# SAUSA300_1697, Putative dipeptidase SAUSA300_1697 in Staphylococcus aureus [Q2FFY7]

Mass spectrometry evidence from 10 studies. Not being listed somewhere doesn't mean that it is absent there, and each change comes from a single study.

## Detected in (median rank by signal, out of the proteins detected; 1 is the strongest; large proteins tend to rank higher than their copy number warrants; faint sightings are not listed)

cultured cells — #190 of 1300 (8 studies, middle half 140 to 260)

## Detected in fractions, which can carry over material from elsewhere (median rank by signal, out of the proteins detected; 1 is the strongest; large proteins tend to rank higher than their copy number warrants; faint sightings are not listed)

cultured cells, culture medium — #100 of 510 (1 study)
cultured cells, cell surface — #120 of 560 (1 study)

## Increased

6 h vs 3 h of growth, in cells of Staphylococcus aureus USA300 LAC grown in TSB: 1.7× (n=4)
16 h vs 3 h of growth, in cells of Staphylococcus aureus USA300 LAC grown in TSB: 2.4× (n=4)
16 h vs 3 h of growth, in secreted proteins from Staphylococcus aureus USA300 LAC cultures grown in TSB: 2× (n=4)
cefazolin (16 µg/mL) vs untreated, in Staphylococcus aureus USA300 JE2 cultures in BHI broth: 1.7× (n=3)